Title: BTG3 Protein BTG3 in Homo sapiens [Q14201]

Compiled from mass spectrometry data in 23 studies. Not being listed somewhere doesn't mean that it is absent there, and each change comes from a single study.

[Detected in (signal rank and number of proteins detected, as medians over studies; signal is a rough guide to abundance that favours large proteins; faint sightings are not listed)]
lymphoma cell lines [no. 1600 of 9100 (1 study)]
SCC61 cells [no. 1100 of 3300 (1 study)]
U-87 MG cells [no. 2000 of 7400 (1 study)]
SQ20B cells [no. 1500 of 3200 (1 study)]
SU.86.86 cells [no. 3600 of 7900 (1 study)]
KYSE-270 cells [no. 4100 of 8300 (1 study)]
U2OS cells [no. 4100 of 7600 (2 studies, 2900 to 5200)]
THP-1 macrophages [no. 4100 of 7100 (1 study)]
BLM cells [no. 4500 of 7700 (1 study)]
SK-MEL-147 cells [no. 4800 of 8000 (1 study)]
THP-1 macrophages (Homo sapiens with Vaccinia virus) [no. 4600 of 7200 (1 study)]
LPS141 cells [no. 5000 of 8200 (1 study)]
SK-MEL-28 cells [no. 5700 of 11000 (1 study)]
SK-MEL-2 cells [no. 5100 of 8000 (1 study)]
HCT116 cells [no. 5700 of 8800 (2 studies, 4400 to 7100)]
HEK293 cells [no. 6000 of 9000 (3 studies, 4900 to 7500)]

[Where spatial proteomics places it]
nucleus [NCI-H1568 cells]

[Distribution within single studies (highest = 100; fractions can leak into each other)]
HCC1599 cells 100, BT-549 cells 70, MDA-MB-468 cells 60, HCC1937 cells 55, down to HCC2157 cells 33
Jurkat cells 100, KOPN-8 cells 78, 697 cells 77, MHH-CALL-2 cells 74, down to COG-LL-394h cells 4
SU.86.86 cells 100, KYSE-270 cells 82, TT cells 5

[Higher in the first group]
human ALL-SIL T-cell acute lymphoblastic leukemia cells | triciribine (6 h) vs DMSO (6 h) | 1.4-fold (n=4)
human IMR90 lung fibroblasts | 8 uM Bortezomib (4 h) vs untreated, proliferative cells | 2.9-fold (n=4)
human IMR90 lung fibroblasts | 8 uM Bortezomib (4 h) vs untreated, senescent cells | quantified only in Senescent + Bortezomib (n=4)

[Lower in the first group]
cultured human cells (FamC set) | Torin vs DMSO | 1.5-fold (n=4)
human HCT116 cells with auxin-inducible degron-tagged UPF1 | auxin-induced UPF1 depletion (18 h) vs DMSO | 1.6-fold (n=5)
human HMC3 microglial cells | Torin2 (24 h) vs DMSO | 1.9-fold (n=3)
human IMR90 lung fibroblasts | replicative senescence vs proliferative, both treated with 8 uM Bortezomib for 4 h | 1.5-fold (n=4)
human LNCaP cells | compound T (48 h) vs DMSO | 2.6-fold (n=3)
human MDA-MB-231 breast cancer cells | palbociclib (7 days) vs DMSO, in serum-containing medium | 2-fold (n=2)
human MDA-MB-231 breast cancer cells | palbociclib (7 days) vs DMSO, serum-free medium for the last 24 h | 2.1-fold (n=3)
human MM.1S multiple myeloma cells | YKL-06-102 (24 h) vs DMSO | 1.6-fold (n=2)
human NCI-H1944 lung adenocarcinoma cells | IFN-γ (48 h) vs no IFN-γ, both with negative control siRNA | 1.7-fold (n=3)
human NCI-H1944 lung adenocarcinoma cells | IFN-γ (24 h) vs no IFN-γ, both with PTP4A1 siRNA | 1.5-fold (n=3)
human NCI-H1944 lung adenocarcinoma cells | IFN-γ (48 h) vs no IFN-γ, both with PTP4A1 siRNA | 1.5-fold (n=3)